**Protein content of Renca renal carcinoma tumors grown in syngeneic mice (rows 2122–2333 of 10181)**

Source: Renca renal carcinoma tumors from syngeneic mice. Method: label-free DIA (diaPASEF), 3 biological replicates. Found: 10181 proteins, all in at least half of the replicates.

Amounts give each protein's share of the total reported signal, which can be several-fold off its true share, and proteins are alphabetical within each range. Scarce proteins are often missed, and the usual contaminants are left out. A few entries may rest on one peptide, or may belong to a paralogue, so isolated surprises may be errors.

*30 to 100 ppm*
Abcc3; Abhd12; Acta1; Actn2; Actr1b; Acyp1; Adam10; Ag2; Aif1; Aldh16a1; Ampd2; Ap1s1; Arglu1; Arl3; Armc1; Auh; Bcat2; Bphl; Brpf1; Camk2g; Casp1; Casp6; Casp8.
Cbfb; Cd74; Cdc37; Cdk2; Cdk6; Cfdp1; Ckap4; Ckap5; Col1a2; Commd2; Cops8; Coro7; Cpd; Cpsf3; Cpsf6; Cpt2; Cstf3; Dbnl; Dctn1; Dennd10; Dgkh; Dguok; Echdc1.
Eci2; Ecpas; Efl1; Elp3; Emc4; Emc6; Emc8; Eogt; Eppk1; Ermp1; F11r; Fcer1g; Fkbp10; Fzr1; Gabarapl1; Galk2; Gatd1; Gbp7; Gng5; Hagh; Hdac6; Heatr3; Hibch.
Hspa13; Hspb8; Hspbp1; Idi1; Igkv12-41; Ilk; Impa2; Irf2bp2; Isoc1; Itga11; Itih3; Itsn2; Kdsr; Kyat3; Lamtor2; Lamtor5; Laptm4a; Lmf1; Lsm2; Lsm6; Lypla2; Lzic; Mad2l1.
Mbnl2; Mccc2; Mesd; Mfn1; Mia3; Mlycd; Mrpl14; Mrpl2; Mrpl37; Mrpl39; Mrps18a; Mrps25; Mrps35; Mrps7; Mtnd4; Myef2; Myl4; Myo1e; Nagk; Naxd; Ncf2; Ndufa5; Nfs1.
Nipal3; Nktr; Nudcd1; Ogt; Os9; Osbpl9; Oxsr1; Pakap; Pald1; Parp9; Pdap1; Pdlim1; Pex14; Plac8; Pnkp; Pofut1; Poldip2; Polr2f; Ppme1; Ppp3ca; Praf2; Procr; Prpsap2.
Psip1; Psmg2; Pspc1; Ptprd; Q91V76 (Ester hydrolase C11orf54 homolog); Rab3d; Rab5a; Ranbp3; Rbfox2; Rbms1; Rbms2; Rbx1; Rcc1; Rcn2; Rhoq; Rnf213; Rps27l; Rps6kb2; Sardh; Sart3; Sec23ip; Selenot; Serinc1.
Sf3b4; Sh3glb1; Shtn1; Smarcc1; Smarcc2; Smarcd2; Snap29; Snrpb2; Soat1; Spata9; Spta1; Src; Ssr2; Stat6; Stau1; Stub1; Stx8; Tbc1d17; Tcerg1; Tex264; Tfrc; Tigd5; Timm17b.
Timm22; Tmed4; Tmem11; Tmtc3; Tns1; Tomm6; Tradd; Tram2; Trappc3; Tubb1; Tubb4a; Twf2; Uba3; Ube2h; Ube2z; Ufc1; Ufd1; Unc45a; Usp39; Uxs1; Vma22; Vps11; Vps33a.
Vrk1; Wdr26; Xpo5; Yipf3; Zc3h11a.